# Rassf4 (Ras association domain-containing protein 4) in Mus musculus

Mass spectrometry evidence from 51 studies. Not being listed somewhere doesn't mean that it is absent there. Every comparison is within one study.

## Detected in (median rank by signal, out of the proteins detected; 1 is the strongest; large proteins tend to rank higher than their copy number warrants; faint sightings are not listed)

- bone marrow inflammatory monocytes; rank 1700 of 6700 (1 study)
- bone marrow monocytes; rank 1600 of 4100 (1 study)
- AML cells; rank 2000 of 5600 (1 study)
- IMG microglial cells; rank 2400 of 7700 (2 studies, 1800 to 3100)
- immortalized macrophages; rank 2000 of 4900 (1 study)
- bone marrow-derived macrophages; rank 2300 of 6200 (7 studies, 1800 to 2900)
- Hoxb8-derived macrophages; rank 2100 of 5100 (2 studies, 1600 to 2600)
- splenic red pulp macrophages; rank 2400 of 6400 (1 study)
- preosteoclasts; rank 2400 of 5600 (1 study)
- peritoneal macrophages; rank 2800 of 6800 (1 study)
- peritoneal mast cells; rank 2300 of 4700 (1 study)
- J774A.1 cells; rank 2600 of 5900 (1 study)
- spinal cord macrophages; rank 3200 of 8400 (1 study)
- B cells; rank 2900 of 7000 (2 studies, 2600 to 3200)
- alveolar macrophages; rank 2300 of 4000 (1 study)
- BMA3.1A7 cells; rank 2600 of 5500 (1 study)
- bone marrow-derived dendritic cells; rank 2100 of 3200 (1 study)
- activated B cells; rank 3300 of 7800 (2 studies, 2900 to 3700)
- hematopoietic progenitor cells; rank 3100 of 6600 (1 study)
- peritoneal exudate cells; rank 2900 of 4700 (1 study)
- RAW264.7 cells; rank 3200 of 5300 (3 studies, 2900 to 3400)
- blood myeloid cells; rank 3400 of 6000 (1 study)
- BV-2 cells; rank 3800 of 7100 (2 studies, 3600 to 3900)
- Hoxb8 progenitor cells; rank 3200 of 4800 (1 study)
- spleen; rank 4200 of 8100 (5 studies, 1600 to 5700)
- immortalized bone marrow-derived macrophages; rank 3300 of 5100 (1 study)
- MutuDC cells; rank 4000 of 6400 (1 study)
- embryo head; rank 4600 of 7400 (1 study)
- blood progenitor cells; rank 5000 of 8300 (1 study)
- microglia; rank 5600 of 8500 (2 studies, 5000 to 6200)

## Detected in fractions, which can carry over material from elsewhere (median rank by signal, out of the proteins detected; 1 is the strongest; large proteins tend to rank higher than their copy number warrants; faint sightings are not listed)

- bone marrow, cytoplasm; rank 1000 of 7300 (1 study)

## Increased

- MYCi361 vs untreated, both activated — primary B cells from mouse lymph nodes — 1.9-fold (n=3)
- GATA-2 -77 enhancer mutant vs wild type — FACS-sorted blood progenitor cells from mice — 1.8-fold (n=3)
- Compound 27 Elovl1 inhibitor (5 days) vs vehicle — cytoplasmic fraction of bone marrow cells from INR leukemic mice co-cultured with bone marrow endothelial cells — 1.7-fold (n=3)
- DSS colitis day 10 vs healthy — decellularized extracellular matrix of colon from mice — 2.5-fold (n=5)
- LPS (24 h) vs untreated, in wild type cells — immortalized adult-derived mouse microglial (IMG) cells — 1.7-fold (n=3)
- LPS (24 h) vs untreated, in Kdm5b knockout cells — immortalized adult-derived mouse microglial (IMG) cells — 2-fold (n=3)
- Pam3CSK4 priming then transfected Kdo2-lipid A vs untreated — immortalized bone-marrow-derived macrophages from mice — 2.1-fold (n=3)
- AML1-ETO-driven vs MLL-AF9-driven leukemia — leukemia stem cell-enriched GFP+Kit+ bone marrow cells from mice transplanted with LSK cells transduced with an oncogene — 2.3-fold (n=4)
- Slc6a6 (TauT) knockout vs wild type — Lin-negative leukemia stem cells sorted from spleens of leukemic mice — 2.3-fold (n=5)
- CDAHFD vs regular chow — liver of mice — 2.9-fold (n=6)
- bleomycin (21 days) vs PBS, in wild type — lung of adult C57BL/6J mice — 1.4-fold (n=3)
- CpG vs mock — MutuDC dendritic cell line from mouse — 3.7-fold (n=3)
- 4 weeks vs 1 week of age — spleen of C57BL/6J mice — 1.9-fold (n=10)

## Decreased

- activated vs naive — primary B cells from mouse lymph nodes — 2.4-fold (n=3)
- anti-IgM + anti-CD40 + IL-4 (40 h) vs naive — B cells purified from lymph nodes of adult C57BL/6 mice — 2.2-fold (n=3)
- anti-IgM + IL-4 (40 h) vs naive — B cells purified from lymph nodes of adult C57BL/6 mice — 1.9-fold (n=3)
- day 4 neutrophils vs day 0 progenitors, control cells — neutrophils differentiated from mouse Hoxb8 cells for 4 days vs mouse Hoxb8 cell-derived progenitors, before differentiation — 1.9-fold (n=3)

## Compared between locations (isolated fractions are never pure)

- cranial vs spinal motor neurons, both untreated at 0 h — Mus musculus — 2.2-fold higher (n=2)
- pDC vs cDC1 — Mus musculus — 3.6-fold higher (n=4)
- pDC vs cDC2 — Mus musculus — 2.6-fold higher (n=4)